## NFU1-GFP versus GFP-alone anti-GFP co-immunoprecipitation from Arabidopsis thaliana seedlings

NFU1 is a chloroplast Fe-S cluster transfer protein. Proteins of this kind take iron-sulfur clusters built on the plastid SUF scaffold machinery and hand them on to client enzymes. Here, 14-day-old Arabidopsis seedlings expressing GFP-tagged NFU1 or free GFP were lysed, and the tagged proteins were pulled down with anti-GFP antibodies. Proteins enriched with NFU1-GFP over GFP alone are candidate partners or clients.

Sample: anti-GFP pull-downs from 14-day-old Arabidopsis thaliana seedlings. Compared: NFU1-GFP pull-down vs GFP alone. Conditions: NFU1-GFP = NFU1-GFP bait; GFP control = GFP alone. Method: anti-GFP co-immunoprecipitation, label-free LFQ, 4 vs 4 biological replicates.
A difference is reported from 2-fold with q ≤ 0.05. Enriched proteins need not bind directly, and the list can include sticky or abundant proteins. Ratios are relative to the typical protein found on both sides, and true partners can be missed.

Of 170 proteins compared, 10 were enriched.

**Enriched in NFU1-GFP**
Protochlorophyllide reductase B, chloroplastic (PORB): 9.7-fold; Small ribosomal subunit protein bS1c (RPS1): 4.7-fold; Heat shock 70 kDa protein 6, chloroplastic (HSP70-6): 3.5-fold.

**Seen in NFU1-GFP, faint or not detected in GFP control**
NifU-like protein 1, chloroplastic (NIFU1): 4/4 replicates; Elongation factor P (EF-P) family protein (At3g08740): 4/4 replicates; Large ribosomal subunit protein bL12cx (RPL12C/RPL12A): 4/4 replicates; Protein disulfide isomerase pTAC5, chloroplastic (PTAC5): 4/4 replicates; Phospholipid hydroperoxide glutathione peroxidase 1, chloroplastic (GPX1): 4/4 replicates; Phenylalanine--tRNA ligase, chloroplastic/mitochondrial (At3g58140): 4/4 replicates; 3-isopropylmalate dehydratase large subunit, chloroplastic (IIL1): 4/4 replicates.

The bait, NFU1, is detected only in the NFU1-GFP pull-downs, as expected. Among the co-purified proteins is the large subunit of 3-isopropylmalate dehydratase (IIL1), a [4Fe-4S] enzyme of leucine biosynthesis and therefore a plausible client. Other enriched proteins are abundant chloroplast components such as protochlorophyllide reductase B, ribosomal proteins and the plastid HSP70; a co-immunoprecipitation cannot show whether any of these bind NFU1 directly or come along indirectly.